== CG13364, Translation machinery-associated protein 7 homolog in Drosophila melanogaster [Q9XZS3] ==

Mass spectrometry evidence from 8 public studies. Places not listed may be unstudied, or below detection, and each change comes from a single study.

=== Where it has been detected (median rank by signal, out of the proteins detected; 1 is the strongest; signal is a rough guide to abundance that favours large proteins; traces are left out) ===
  prepupa | rank 1100 of 6900 (1 study)
  larva | rank 1300 of 5100 (2 studies, 1100 to 1500)
  S2 cells (Drosophila melanogaster with Cricket paralysis virus) | rank 750 of 1400 (1 study)
  S2 cells | rank 780 of 1400 (1 study)
  preblastoderm embryo extract | rank 1100 of 2500 (1 study)
  testis | rank 2800 of 5700 (1 study)

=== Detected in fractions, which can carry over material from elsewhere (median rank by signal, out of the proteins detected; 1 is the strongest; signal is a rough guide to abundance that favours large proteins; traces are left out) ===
  L2-4 cells, soluble nuclear extract | rank 39 of 3800 (1 study)
  L2-4 cells, chromatin | rank 110 of 3400 (1 study)
  L2-4 cells, cytoplasm | rank 350 of 3300 (1 study)
  L2-4 cells, final pellet | rank 350 of 3300 (1 study)
  L2-4 cells, membranes | rank 480 of 3900 (1 study)

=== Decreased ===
  POLγ exonuclease-deficient mtDNA mutator vs tamas wild-type control — fat body of third instar Drosophila melanogaster larvae — 2× (n=4)
  P. entomophila infection (16 h) vs uninfected — dissected guts of adult male Drosophila melanogaster — 1.7× (n=5)
  P. entomophila infection (16 h) vs uninfected — dissected guts of adult female Drosophila melanogaster — 1.9× (n=5)
  Fl(2)d knockdown vs lacZ control knockdown — Drosophila S2R+ cells — 3× (n=4)